Homo sapiens GOLGA8R Golgin subfamily A member 8R

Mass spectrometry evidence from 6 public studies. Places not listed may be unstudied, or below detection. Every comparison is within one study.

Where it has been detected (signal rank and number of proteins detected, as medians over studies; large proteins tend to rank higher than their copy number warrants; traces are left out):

• KG-1a cells | rank 1300 of 6000 (1 study)
• KG-1 cells | rank 1700 of 6000 (1 study)
• OCI-AML2 cells | rank 1900 of 6100 (1 study)
• MM6 cells | rank 2000 of 5900 (1 study)
• Mono-Mac-6 cells | rank 2100 of 6000 (1 study)
• EOL-1 cells | rank 2400 of 5900 (1 study)
• HEL92.1.7 cells | rank 2500 of 5800 (1 study)
• OCI cells | rank 1700 of 2600 (1 study)
• SET-2 cells | rank 2700 of 5900 (1 study)
• UT-7 cells | rank 2700 of 5900 (1 study)
• astrocytes (Homo sapiens with Severe acute respiratory syndrome coronavirus 2) | rank 2800 of 5600 (1 study)
• astrocytes (Homo sapiens with Human immunodeficiency virus 1 with Severe acute respiratory syndrome coronavirus 2) | rank 3000 of 5600 (1 study)
• MM1 cells | rank 3100 of 5900 (1 study)
• Kasumi-1 cells | rank 3200 of 5900 (1 study)
• MV4-11 cells | rank 3600 of 7700 (2 studies, 1900 to 5300)
• PSN1 cells | rank 3900 of 8900 (1 study)
• ME-1 cells | rank 3200 of 5800 (1 study)
• astrocytes | rank 3300 of 5600 (1 study)
• MOLM-13 cells | rank 4200 of 7600 (2 studies, 2000 to 6400)
• OCI-AML5 cells | rank 3900 of 5900 (1 study)
• THP-1 cells | rank 4200 of 6100 (1 study)
• SW620 cells | rank 5400 of 7900 (1 study)

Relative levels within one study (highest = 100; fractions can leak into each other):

• KG-1a cells 100, KG-1 cells 69, U-937 cells 68, OCI-AML2 cells 57, down to OCI-AML3 cells 1

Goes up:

• SARS-CoV-2 infection vs mock [primary human brain astrocytes cultured from healthy cortical tissue]: 1.6x (n=3)

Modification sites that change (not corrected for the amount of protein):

• S185 phosphorylation (I6L899): 10% serum (10 min) vs untreated [human ML-1 cells]: 3.6x higher (n=4)
• S371 phosphorylation (I6L899): 10% serum (10 min) vs untreated [human ML-1 cells]: 3.3x higher (n=4)
• S496 phosphorylation (I6L899): 10% serum (10 min) vs untreated [human ML-1 cells]: 9x higher (n=4)
• S552 phosphorylation (I6L899): 10% serum (10 min) vs untreated [human ML-1 cells]: 1.8x higher (n=4)